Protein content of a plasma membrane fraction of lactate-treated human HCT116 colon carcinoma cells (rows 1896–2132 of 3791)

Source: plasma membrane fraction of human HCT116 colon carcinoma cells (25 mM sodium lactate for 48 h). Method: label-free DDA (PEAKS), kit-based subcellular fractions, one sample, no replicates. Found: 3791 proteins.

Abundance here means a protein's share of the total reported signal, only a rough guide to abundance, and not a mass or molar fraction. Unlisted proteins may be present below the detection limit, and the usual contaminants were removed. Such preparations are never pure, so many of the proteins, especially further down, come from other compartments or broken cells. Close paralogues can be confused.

* DDX47 (Probable ATP-dependent RNA helicase DDX47) [Q9H0S4] [29 ppm, annotated in: nucleus and nucleolus]
* TJP3 (Tight junction protein ZO-3) [O95049] [29 ppm, annotated in: cell membrane and cell junction]
* LIMS1 (LIM and senescent cell antigen-like-containing domain protein 1) [P48059] [29 ppm, annotated in: cell junction and focal adhesion]
* SEC23B (Protein transport protein Sec23B) [Q15437] [29 ppm, annotated in: cytoplasmic vesicle and copii-coated vesicle membrane]
* HIGD2A (HIG1 domain family member 2A, mitochondrial) [Q9BW72] [29 ppm, annotated in: mitochondrion]
* AIFM2 (Ferroptosis suppressor protein 1) [Q9BRQ8] [29 ppm, annotated in: lipid droplet and cell membrane]
* HSBP1 (Heat shock factor-binding protein 1) [O75506] [29 ppm, annotated in: nucleus]
* RRM1 (Ribonucleoside-diphosphate reductase large subunit) [P23921] [29 ppm, annotated in: cytoplasm]
* STRBP (Spermatid perinuclear RNA-binding protein) [Q96SI9] [29 ppm, annotated in: cytoplasm]
* GLOD4 (Glyoxalase domain-containing protein 4) [Q9HC38] [29 ppm, annotated in: mitochondrion]
* SEC24C (Protein transport protein Sec24C) [P53992] [29 ppm, annotated in: cytoplasmic vesicle and copii-coated vesicle membrane]
* MMP15 (Matrix metalloproteinase-15) [P51511] [29 ppm, annotated in: membrane]
* EIF4A2 (Eukaryotic initiation factor 4A-II) [Q14240] [29 ppm]
* STUB1 (E3 ubiquitin-protein ligase CHIP) [Q9UNE7] [29 ppm, annotated in: cytoplasm and nucleus]
* PSMF1 (Proteasome inhibitor PI31 subunit) [Q92530] [29 ppm, annotated in: cytoplasm and endoplasmic reticulum]
* IQGAP3 (Ras GTPase-activating-like protein IQGAP3) [Q86VI3] [29 ppm]
* RHOB (Rho-related GTP-binding protein RhoB) [P62745] [29 ppm, annotated in: late endosome membrane and cell membrane]
* ROR2 (Tyrosine-protein kinase transmembrane receptor ROR2) [Q01974] [29 ppm, annotated in: cell membrane]
* DHRS1 (Dehydrogenase/reductase SDR family member 1) [Q96LJ7] [29 ppm, annotated in: endoplasmic reticulum]
* SLC39A7 (Zinc transporter SLC39A7) [Q92504] [28 ppm, annotated in: endoplasmic reticulum and Golgi]
* DIS3 (Exosome complex exonuclease RRP44) [Q9Y2L1] [28 ppm, annotated in: cytoplasm and nucleus]
* ENO2 (Gamma-enolase) [P09104] [28 ppm, annotated in: cytoplasm and cell membrane]
* HIP1 (Huntingtin-interacting protein 1) [O00291] [28 ppm, annotated in: cytoplasm and nucleus]
* MRPS7 (Small ribosomal subunit protein uS7m) [Q9Y2R9] [28 ppm, annotated in: mitochondrion]
* SNRPA1 (U2 small nuclear ribonucleoprotein A') [P09661] [28 ppm, annotated in: nucleus]
* WDR82 (WD repeat-containing protein 82) [Q6UXN9] [28 ppm, annotated in: nucleus and chromosome]
* POFUT1 (GDP-fucose protein O-fucosyltransferase 1) [Q9H488] [28 ppm, annotated in: endoplasmic reticulum]
* MRPL19 (Large ribosomal subunit protein bL19m) [P49406] [28 ppm, annotated in: mitochondrion]
* FIP1L1 (Pre-mRNA 3'-end-processing factor FIP1) [Q6UN15] [28 ppm, annotated in: nucleus]
* PLOD3 (Multifunctional procollagen lysine hydroxylase and glycosyltransferase LH3) [O60568] [28 ppm, annotated in: rough endoplasmic reticulum and endoplasmic reticulum]
* PLAA (Phospholipase A-2-activating protein) [Q9Y263] [28 ppm, annotated in: nucleus and cytoplasm]
* MRPS30 (Large ribosomal subunit protein mL65) [Q9NP92] [28 ppm, annotated in: mitochondrion]
* XPNPEP1 (Xaa-Pro aminopeptidase 1) [Q9NQW7] [28 ppm, annotated in: cytoplasm and cytosol]
* ROCK2 (Rho-associated protein kinase 2) [O75116] [28 ppm, annotated in: cytoplasm and cell membrane]
* CRK (Adapter molecule crk) [P46108] [28 ppm, annotated in: cytoplasm and cell membrane]
* ME1 (NADP-dependent malic enzyme) [P48163] [28 ppm, annotated in: cytoplasm]
* CHD4 (Chromodomain-helicase-DNA-binding protein 4) [Q14839] [28 ppm, annotated in: nucleus and cytoplasm]
* LRRC57 (Leucine-rich repeat-containing protein 57) [Q8N9N7] [28 ppm, annotated in: membrane]
* GOLGA5 (Golgin subfamily A member 5) [Q8TBA6] [28 ppm, annotated in: Golgi]
* CNOT2 (CCR4-NOT transcription complex subunit 2) [Q9NZN8] [28 ppm, annotated in: cytoplasm and nucleus]
* MRPL49 (Large ribosomal subunit protein mL49) [Q13405] [28 ppm, annotated in: mitochondrion]
* EDF1 (Endothelial differentiation-related factor 1) [O60869] [28 ppm, annotated in: cytoplasm and nucleus]
* NDUFS8 (NADH dehydrogenase [ubiquinone] iron-sulfur protein 8, mitochondrial) [O00217] [28 ppm, annotated in: mitochondrion]
* NHP2 (H/ACA ribonucleoprotein complex subunit 2) [Q9NX24] [28 ppm, annotated in: nucleus and nucleolus]
* UGDH (UDP-glucose 6-dehydrogenase) [O60701] [28 ppm]
* EIF5 (Eukaryotic translation initiation factor 5) [P55010] [28 ppm, annotated in: cytoplasm]
* SLC35F6 (Solute carrier family 35 member F6) [Q8N357] [28 ppm, annotated in: mitochondrion and lysosome]
* TXNDC17 (Thioredoxin domain-containing protein 17) [Q9BRA2] [28 ppm, annotated in: cytoplasm]
* H1-10 (Histone H1.10) [Q92522] [28 ppm, annotated in: nucleus and chromosome]
* UBE2G2 (Ubiquitin-conjugating enzyme E2 G2) [P60604] [27 ppm, annotated in: endoplasmic reticulum and lipid droplet]
* RBP1 (Retinol-binding protein 1) [P09455] [27 ppm, annotated in: cytoplasm and lipid droplet]
* EDC3 (Enhancer of mRNA-decapping protein 3) [Q96F86] [27 ppm, annotated in: cytoplasm and p-body]
* ERRFI1 (ERBB receptor feedback inhibitor 1) [Q9UJM3] [27 ppm, annotated in: cytoplasm and cell membrane]
* MACF1 (Microtubule-actin cross-linking factor 1, isoforms 1/2/3/4/5) [Q9UPN3] [27 ppm, annotated in: cytoplasm and cytoskeleton]
* SMS (Spermine synthase) [P52788] [27 ppm]
* SH3KBP1 (SH3 domain-containing kinase-binding protein 1) [Q96B97] [27 ppm, annotated in: cytoplasm and cytoskeleton]
* PLXNA1 (Plexin-A1) [Q9UIW2] [27 ppm, annotated in: cell membrane]
* ITCH (E3 ubiquitin-protein ligase Itchy homolog) [Q96J02] [27 ppm, annotated in: cell membrane and cytoplasm]
* WNT16 (Protein Wnt-16) [Q9UBV4] [27 ppm, annotated in: secreted and extracellular space]
* BCL2L13 (Bcl-2-like protein 13) [Q9BXK5] [27 ppm, annotated in: mitochondrion and nucleus]
* DNAAF5 (Dynein axonemal assembly factor 5) [Q86Y56] [27 ppm, annotated in: cytoplasm and dynein axonemal particle]
* PDCD4 (Programmed cell death protein 4) [Q53EL6] [27 ppm, annotated in: nucleus and cytoplasm]
* UBA2 (SUMO-activating enzyme subunit 2) [Q9UBT2] [27 ppm, annotated in: cytoplasm and nucleus]
* PRRC1 (Protein PRRC1) [Q96M27] [27 ppm, annotated in: Golgi and cytoplasm]
* NDUFB8 (NADH dehydrogenase [ubiquinone] 1 beta subcomplex subunit 8, mitochondrial) [O95169] [27 ppm, annotated in: mitochondrion]
* MMGT1 (ER membrane protein complex subunit 5) [Q8N4V1] [27 ppm, annotated in: endoplasmic reticulum and Golgi]
* ALDH2 (Aldehyde dehydrogenase, mitochondrial) [P05091] [27 ppm, annotated in: mitochondrion]
* TTC1 (Tetratricopeptide repeat protein 1) [Q99614] [27 ppm]
* LSM12 (Protein LSM12) [Q3MHD2] [27 ppm, annotated in: cytoplasm]
* ALG1 (Chitobiosyldiphosphodolichol beta-mannosyltransferase) [Q9BT22] [27 ppm, annotated in: endoplasmic reticulum]
* COPS3 (COP9 signalosome complex subunit 3) [Q9UNS2] [27 ppm, annotated in: cytoplasm and nucleus]
* EPN2 (Epsin-2) [O95208] [27 ppm, annotated in: cytoplasm and cytoplasmic vesicle]
* ATRAID (All-trans retinoic acid-induced differentiation factor) [Q6UW56] [27 ppm, annotated in: nucleus and cell membrane]
* LSM14A (Protein LSM14 homolog A) [Q8ND56] [27 ppm, annotated in: cytoplasm and p-body]
* TUBB2B (Tubulin beta-2B chain) [Q9BVA1] [26 ppm, annotated in: cytoplasm and cytoskeleton]
* NDUFA2 (NADH dehydrogenase [ubiquinone] 1 alpha subcomplex subunit 2) [O43678] [26 ppm, annotated in: mitochondrion]
* LPCAT1 (Lysophosphatidylcholine acyltransferase 1) [Q8NF37] [26 ppm, annotated in: endoplasmic reticulum and Golgi]
* CMBL (Carboxymethylenebutenolidase homolog) [Q96DG6] [26 ppm, annotated in: cytoplasm and cytosol]
* WARS1 (Tryptophan--tRNA ligase, cytoplasmic) [P23381] [26 ppm, annotated in: cytoplasm]
* POMK (Protein O-mannose kinase) [Q9H5K3] [26 ppm, annotated in: endoplasmic reticulum]
* NOB1 (RNA-binding protein NOB1) [Q9ULX3] [26 ppm, annotated in: nucleus]
* LSM8 (U6 snRNA-associated Sm-like protein LSm8) [O95777] [26 ppm, annotated in: nucleus]
* ARHGEF7 (Rho guanine nucleotide exchange factor 7) [Q14155] [26 ppm, annotated in: cell junction and focal adhesion]
* LGALS8 (Galectin-8) [O00214] [26 ppm, annotated in: cytoplasmic vesicle and cytoplasm]
* DPM3 (Dolichol-phosphate mannosyltransferase subunit 3) [Q9P2X0] [26 ppm, annotated in: endoplasmic reticulum]
* TMA16 (Translation machinery-associated protein 16) [Q96EY4] [26 ppm, annotated in: nucleus]
* PARVA (Alpha-parvin) [Q9NVD7] [26 ppm, annotated in: cell junction and focal adhesion]
* DLG3 (Disks large homolog 3) [Q92796] [26 ppm]
* CLPP (ATP-dependent Clp protease proteolytic subunit, mitochondrial) [Q16740] [26 ppm, annotated in: mitochondrion]
* YIPF5 (Protein YIPF5) [Q969M3] [26 ppm, annotated in: endoplasmic reticulum and Golgi]
* SLC52A2 (Solute carrier family 52, riboflavin transporter, member 2) [Q9HAB3] [26 ppm, annotated in: cell membrane]
* CREG1 (Protein CREG1) [O75629] [26 ppm, annotated in: secreted]
* RHOC (Rho-related GTP-binding protein RhoC) [P08134] [26 ppm, annotated in: cell membrane and cleavage furrow]
* MICB (MHC class I polypeptide-related sequence B) [Q29980] [26 ppm, annotated in: cell membrane]
* TMEM70 (Transmembrane protein 70, mitochondrial) [Q9BUB7] [26 ppm, annotated in: mitochondrion]
* DYNC1LI1 (Cytoplasmic dynein 1 light intermediate chain 1) [Q9Y6G9] [26 ppm, annotated in: cytoplasm and chromosome]
* SLC25A13 (Electrogenic aspartate/glutamate antiporter SLC25A13, mitochondrial) [Q9UJS0] [26 ppm, annotated in: mitochondrion]
* SRSF11 (Serine/arginine-rich splicing factor 11) [Q05519] [26 ppm, annotated in: nucleus]
* FERMT2 (Fermitin family homolog 2) [Q96AC1] [25 ppm, annotated in: cytoplasm and cell cortex]
* RBX1 (E3 ubiquitin-protein ligase RBX1) [P62877] [25 ppm, annotated in: cytoplasm and nucleus]
* TSPAN1 (Tetraspanin-1) [O60635] [25 ppm, annotated in: cell membrane and lysosome]
* NUBP2 (Cytosolic Fe-S cluster assembly factor NUBP2) [Q9Y5Y2] [25 ppm, annotated in: nucleus and cytoplasm]
* CHMP1A (Charged multivesicular body protein 1a) [Q9HD42] [25 ppm, annotated in: cytoplasm and endosome membrane]
* NCS1 (Neuronal calcium sensor 1) [P62166] [25 ppm, annotated in: Golgi and postsynaptic density]
* LIG3 (DNA ligase 3) [P49916] [25 ppm, annotated in: mitochondrion and nucleus]
* MTPAP (Poly(A) RNA polymerase, mitochondrial) [Q9NVV4] [25 ppm, annotated in: cytoplasm and mitochondrion]
* CHERP (Calcium homeostasis endoplasmic reticulum protein) [Q8IWX8] [25 ppm, annotated in: cytoplasm and perinuclear region]
* RAB9A (Ras-related protein Rab-9A) [P51151] [25 ppm, annotated in: cell membrane and endoplasmic reticulum]
* ACO1 (Cytoplasmic aconitate hydratase) [P21399] [25 ppm, annotated in: cytoplasm and cytosol]
* C19orf25 (UPF0449 protein C19orf25) [Q9UFG5] [25 ppm]
* PAK4 (Serine/threonine-protein kinase PAK 4) [O96013] [25 ppm, annotated in: cytoplasm]
* SHOC2 (Leucine-rich repeat protein SHOC-2) [Q9UQ13] [25 ppm, annotated in: cytoplasm and nucleus]
* MRPL45 (Large ribosomal subunit protein mL45) [Q9BRJ2] [25 ppm, annotated in: mitochondrion]
* LACTB2 (Endoribonuclease LACTB2) [Q53H82] [25 ppm, annotated in: mitochondrion]
* NOMO2 (BOS complex subunit NOMO2) [Q5JPE7] [25 ppm, annotated in: endoplasmic reticulum]
* EXOC7 (Exocyst complex component 7) [Q9UPT5] [25 ppm, annotated in: cytoplasm and cytosol]
* USP15 (Ubiquitin carboxyl-terminal hydrolase 15) [Q9Y4E8] [25 ppm, annotated in: cytoplasm and nucleus]
* RRS1 (Ribosome biogenesis regulatory protein homolog) [Q15050] [25 ppm, annotated in: nucleus and nucleolus]
* P2RX4 (P2X purinoceptor 4) [Q99571] [24 ppm, annotated in: cell membrane and lysosome]
* STX18 (Syntaxin-18) [Q9P2W9] [24 ppm, annotated in: endoplasmic reticulum and Golgi]
* MYH14 (Myosin-14) [Q7Z406] [24 ppm]
* SUCLA2 (Succinate--CoA ligase [ADP-forming] subunit beta, mitochondrial) [Q9P2R7] [24 ppm, annotated in: mitochondrion]
* PHF5A (PHD finger-like domain-containing protein 5A) [Q7RTV0] [24 ppm, annotated in: nucleus]
* TSPAN15 (Tetraspanin-15) [O95858] [24 ppm, annotated in: cell membrane and late endosome membrane]
* ZNF185 (Zinc finger protein 185) [O15231] [24 ppm, annotated in: cytoplasm and cytoskeleton]
* ME2 (NAD-dependent malic enzyme, mitochondrial) [P23368] [24 ppm, annotated in: mitochondrion]
* OCIAD2 (OCIA domain-containing protein 2) [Q56VL3] [24 ppm, annotated in: endosome and mitochondrion]
* BCLAF1 (Bcl-2-associated transcription factor 1) [Q9NYF8] [24 ppm, annotated in: cytoplasm and nucleus]
* NOSIP (Nitric oxide synthase-interacting protein) [Q9Y314] [24 ppm, annotated in: cytoplasm and nucleus]
* CLUH (Clustered mitochondria protein homolog) [O75153] [24 ppm, annotated in: cytoplasm and cytoplasmic granule]
* RAP2C (Ras-related protein Rap-2c) [Q9Y3L5] [24 ppm, annotated in: cytoplasm and recycling endosome membrane]
* PFN2 (Profilin-2) [P35080] [24 ppm, annotated in: cytoplasm and cytoskeleton]
* TMED3 (Transmembrane emp24 domain-containing protein 3) [Q9Y3Q3] [24 ppm, annotated in: endoplasmic reticulum and Golgi]
* SART1 (U4/U6.U5 tri-snRNP-associated protein 1) [O43290] [24 ppm, annotated in: nucleus]
* AAAS (Aladin) [Q9NRG9] [24 ppm, annotated in: nucleus and nuclear pore complex]
* KDSR (3-ketodihydrosphingosine reductase) [Q06136] [24 ppm, annotated in: endoplasmic reticulum]
* TRMT61A (tRNA (adenine(58)-N(1))-methyltransferase catalytic subunit TRMT61A) [Q96FX7] [24 ppm, annotated in: nucleus]
* DDX24 (ATP-dependent RNA helicase DDX24) [Q9GZR7] [24 ppm, annotated in: cytoplasm and nucleus]
* SLC25A12 (Electrogenic aspartate/glutamate antiporter SLC25A12, mitochondrial) [O75746] [24 ppm, annotated in: mitochondrion]
* PXN (Paxillin) [P49023] [24 ppm, annotated in: cytoplasm and cytoskeleton]
* FLII (Protein flightless-1 homolog) [Q13045] [24 ppm, annotated in: nucleus and cytoplasm]
* PALM3 (Paralemmin-3) [A6NDB9] [24 ppm, annotated in: cytoplasm and cell membrane]
* CDC42EP4 (Cdc42 effector protein 4) [Q9H3Q1] [24 ppm, annotated in: endomembrane system and cytoplasm]
* SLC43A3 (Equilibrative nucleobase transporter 1) [Q8NBI5] [24 ppm, annotated in: basolateral cell membrane]
* SAR1A (Small COPII coat GTPase SAR1A) [Q9NR31] [24 ppm, annotated in: endoplasmic reticulum and Golgi]
* EPHA1 (Ephrin type-A receptor 1) [P21709] [24 ppm, annotated in: cell membrane]
* TKFC (Triokinase/FMN cyclase) [Q3LXA3] [24 ppm]
* KCNN4 (Intermediate conductance calcium-activated potassium channel protein 4) [O15554] [23 ppm, annotated in: cell membrane and cell projection]
* GTF2F1 (General transcription factor IIF subunit 1) [P35269] [23 ppm, annotated in: nucleus]
* LRRC8E (Volume-regulated anion channel subunit LRRC8E) [Q6NSJ5] [23 ppm, annotated in: cell membrane and endoplasmic reticulum]
* KPNA6 (Importin subunit alpha-7) [O60684] [23 ppm]
* MPST (3-mercaptopyruvate sulfurtransferase) [P25325] [23 ppm, annotated in: cytoplasm and mitochondrion]
* QSOX2 (Sulfhydryl oxidase 2) [Q6ZRP7] [23 ppm, annotated in: membrane and secreted]
* FDXR (NADPH:adrenodoxin oxidoreductase, mitochondrial) [P22570] [23 ppm, annotated in: mitochondrion]
* MCM2 (DNA replication licensing factor MCM2) [P49736] [23 ppm, annotated in: nucleus and chromosome]
* PDHX (Pyruvate dehydrogenase protein X component, mitochondrial) [O00330] [23 ppm, annotated in: mitochondrion]
* CALHM2 (Calcium homeostasis modulator protein 2) [Q9HA72] [23 ppm, annotated in: cell membrane]
* LRRFIP1 (Leucine-rich repeat flightless-interacting protein 1) [Q32MZ4] [23 ppm, annotated in: nucleus and cytoplasm]
* YME1L1 (ATP-dependent zinc metalloprotease YME1L1) [Q96TA2] [23 ppm, annotated in: mitochondrion]
* RNPS1 (RNA-binding protein with serine-rich domain 1) [Q15287] [23 ppm, annotated in: nucleus and cytoplasm]
* CERS6 (Ceramide synthase 6) [Q6ZMG9] [23 ppm, annotated in: endoplasmic reticulum]
* RNF40 (E3 ubiquitin-protein ligase BRE1B) [O75150] [23 ppm, annotated in: nucleus]
* PRPF31 (U4/U6 small nuclear ribonucleoprotein Prp31) [Q8WWY3] [23 ppm, annotated in: nucleus and cajal body]
* UBE2Z (Ubiquitin-conjugating enzyme E2 Z) [Q9H832] [23 ppm, annotated in: cytoplasm and nucleus]
* EHD2 (EH domain-containing protein 2) [Q9NZN4] [23 ppm, annotated in: cell membrane and membrane]
* ABCF1 (ATP-binding cassette sub-family F member 1) [Q8NE71] [23 ppm, annotated in: cytoplasm and nucleus]
* PHF6 (PHD finger protein 6) [Q8IWS0] [23 ppm, annotated in: nucleus and nucleolus]
* SERPINE2 (Glia-derived nexin) [P07093] [23 ppm, annotated in: secreted and extracellular space]
* LPP (Lipoma-preferred partner) [Q93052] [23 ppm, annotated in: nucleus and cytoplasm]
* AP1S3 (AP-1 complex subunit sigma-3) [Q96PC3] [23 ppm, annotated in: Golgi and cytoplasmic vesicle membrane]
* MRPL10 (Large ribosomal subunit protein uL10m) [Q7Z7H8] [23 ppm, annotated in: mitochondrion]
* MRPL21 (Large ribosomal subunit protein bL21m) [Q7Z2W9] [23 ppm, annotated in: mitochondrion]
* CARMIL1 (F-actin-uncapping protein LRRC16A) [Q5VZK9] [23 ppm, annotated in: cytoplasm and cytoskeleton]
* ATL2 (Atlastin-2) [Q8NHH9] [23 ppm, annotated in: endoplasmic reticulum]
* PDCD11 (Protein RRP5 homolog) [Q14690] [23 ppm, annotated in: nucleus and nucleolus]
* SPR (Sepiapterin reductase) [P35270] [22 ppm, annotated in: cytoplasm]
* PSAT1 (Phosphoserine aminotransferase) [Q9Y617] [22 ppm]
* FKBP5 (Peptidyl-prolyl cis-trans isomerase FKBP5) [Q13451] [22 ppm, annotated in: cytoplasm and nucleus]
* PEX11B (Peroxisomal membrane protein 11B) [O96011] [22 ppm, annotated in: peroxisome]
* TIMM9 (Mitochondrial import inner membrane translocase subunit Tim9) [Q9Y5J7] [22 ppm, annotated in: mitochondrion]
* ALDH9A1 (4-trimethylaminobutyraldehyde dehydrogenase) [P49189] [22 ppm, annotated in: cytoplasm and cytosol]
* BRIX1 (Ribosome biogenesis protein BRX1 homolog) [Q8TDN6] [22 ppm, annotated in: nucleus and nucleolus]
* GOLGB1 (Golgin subfamily B member 1) [Q14789] [22 ppm, annotated in: Golgi]
* MAP1S (Microtubule-associated protein 1S) [Q66K74] [22 ppm, annotated in: nucleus and cytoplasm]
* DNAJC8 (DnaJ homolog subfamily C member 8) [O75937] [22 ppm, annotated in: nucleus]
* DENR (Density-regulated protein) [O43583] [22 ppm, annotated in: cytoplasm]
* SLC18B1 (MFS-type transporter SLC18B1) [Q6NT16] [22 ppm, annotated in: cytoplasmic vesicle and secretory vesicle membrane]
* SLC5A3 (Sodium/myo-inositol cotransporter) [P53794] [22 ppm, annotated in: apical cell membrane and basolateral cell membrane]
* EIF2AK2 (Interferon-induced, double-stranded RNA-activated protein kinase) [P19525] [22 ppm, annotated in: cytoplasm and nucleus]
* STEAP3 (Metalloreductase STEAP3) [Q658P3] [22 ppm, annotated in: endosome membrane]
* LSM3 (U6 snRNA-associated Sm-like protein LSm3) [P62310] [22 ppm, annotated in: nucleus]
* B3GAT3 (Galactosylgalactosylxylosylprotein 3-beta-glucuronosyltransferase 3) [O94766] [22 ppm, annotated in: Golgi]
* PPP1R14B (Protein phosphatase 1 regulatory subunit 14B) [Q96C90] [22 ppm, annotated in: cytoplasm]
* CEPT1 (Choline/ethanolaminephosphotransferase 1) [Q9Y6K0] [22 ppm, annotated in: endoplasmic reticulum and nucleus]
* PKP4 (Plakophilin-4) [Q99569] [22 ppm, annotated in: cell junction and desmosome]
* ELOVL5 (Very long chain fatty acid elongase 5) [Q9NYP7] [22 ppm, annotated in: endoplasmic reticulum and cell projection]
* USP39 (Ubiquitin carboxyl-terminal hydrolase 39) [Q53GS9] [22 ppm, annotated in: nucleus]
* MRPL2 (Large ribosomal subunit protein uL2m) [Q5T653] [22 ppm, annotated in: mitochondrion]
* SNX2 (Sorting nexin-2) [O60749] [22 ppm, annotated in: early endosome membrane and cell projection]
* PLPP1 (Phospholipid phosphatase 1) [O14494] [22 ppm, annotated in: cell membrane and apical cell membrane]
* NDUFA12 (NADH dehydrogenase [ubiquinone] 1 alpha subcomplex subunit 12) [Q9UI09] [22 ppm, annotated in: mitochondrion]
* UBQLN1 (Ubiquilin-1) [Q9UMX0] [22 ppm, annotated in: cytoplasm and nucleus]
* AP2S1 (AP-2 complex subunit sigma) [P53680] [21 ppm, annotated in: cell membrane and membrane]
* LAPTM4B (Lysosomal-associated transmembrane protein 4B) [Q86VI4] [21 ppm, annotated in: endomembrane system and late endosome membrane]
* SOAT1 (Sterol O-acyltransferase 1) [P35610] [21 ppm, annotated in: endoplasmic reticulum]
* MRPL32 (Large ribosomal subunit protein bL32m) [Q9BYC8] [21 ppm, annotated in: mitochondrion]
* NUFIP2 (FMR1-interacting protein NUFIP2) [Q7Z417] [21 ppm, annotated in: nucleus and cytoplasm]
* ACADM (Medium-chain specific acyl-CoA dehydrogenase, mitochondrial) [P11310] [21 ppm, annotated in: mitochondrion]
* VKORC1 (Vitamin K epoxide reductase complex subunit 1) [Q9BQB6] [21 ppm, annotated in: endoplasmic reticulum]
* KRAS (GTPase KRas) [P01116] [21 ppm, annotated in: cell membrane and endomembrane system]
* SRSF10 (Serine/arginine-rich splicing factor 10) [O75494] [21 ppm, annotated in: nucleus and cytoplasm]
* TPM2 (Tropomyosin beta chain) [P07951] [21 ppm, annotated in: cytoplasm and cytoskeleton]
* GNPDA1 (Glucosamine-6-phosphate deaminase 1) [P46926] [21 ppm, annotated in: cytoplasm]
* UBAC2 (Ubiquitin-associated domain-containing protein 2) [Q8NBM4] [21 ppm, annotated in: endoplasmic reticulum]
* NDE1 (Nuclear distribution protein nudE homolog 1) [Q9NXR1] [21 ppm, annotated in: cytoplasm and cytoskeleton]
* CALCOCO2 (Calcium-binding and coiled-coil domain-containing protein 2) [Q13137] [21 ppm, annotated in: cytoplasm and perinuclear region]
* ESRP1 (Epithelial splicing regulatory protein 1) [Q6NXG1] [21 ppm, annotated in: nucleus]
* GLRX5 (Glutaredoxin-related protein 5, mitochondrial) [Q86SX6] [21 ppm, annotated in: mitochondrion]
* OXSR1 (Serine/threonine-protein kinase OSR1) [O95747] [21 ppm, annotated in: cytoplasm]
* AKAP13 (A-kinase anchor protein 13) [Q12802] [21 ppm, annotated in: cytoplasm and cytosol]
* PEX3 (Peroxisomal biogenesis factor 3) [P56589] [21 ppm, annotated in: peroxisome]
* MINK1 (Misshapen-like kinase 1) [Q8N4C8] [21 ppm, annotated in: cytoplasm and postsynaptic density]
* EMP3 (Epithelial membrane protein 3) [P54852] [21 ppm, annotated in: membrane]
* CRIP1 (Cysteine-rich protein 1) [P50238] [21 ppm]
* TBC1D10A (TBC1 domain family member 10A) [Q9BXI6] [21 ppm, annotated in: cell projection and microvillus]
* SKIC8 (Superkiller complex protein 8) [Q9GZS3] [21 ppm, annotated in: nucleus and cytoplasm]
* LMAN2L (VIP36-like protein) [Q9H0V9] [21 ppm, annotated in: endoplasmic reticulum and Golgi]
* TOMM5 (Mitochondrial import receptor subunit TOM5 homolog) [Q8N4H5] [21 ppm, annotated in: mitochondrion]
* SCO1 (Protein SCO1 homolog, mitochondrial) [O75880] [20 ppm, annotated in: mitochondrion]
* MRPL9 (Large ribosomal subunit protein bL9m) [Q9BYD2] [20 ppm, annotated in: mitochondrion]
* KGD4 (Alpha-ketoglutarate dehydrogenase component 4) [P82909] [20 ppm, annotated in: mitochondrion]
* MRPL22 (Large ribosomal subunit protein uL22m) [Q9NWU5] [20 ppm, annotated in: mitochondrion]
* LSM7 (U6 snRNA-associated Sm-like protein LSm7) [Q9UK45] [20 ppm, annotated in: nucleus]
* LSM2 (U6 snRNA-associated Sm-like protein LSm2) [Q9Y333] [20 ppm, annotated in: nucleus]
* MPZL2 (Myelin protein zero-like protein 2) [O60487] [20 ppm, annotated in: membrane]
* PIGS (GPI-anchor transamidase component PIGS) [Q96S52] [20 ppm, annotated in: endoplasmic reticulum]
* ARL6IP1 (ADP-ribosylation factor-like protein 6-interacting protein 1) [Q15041] [20 ppm, annotated in: endomembrane system and endoplasmic reticulum]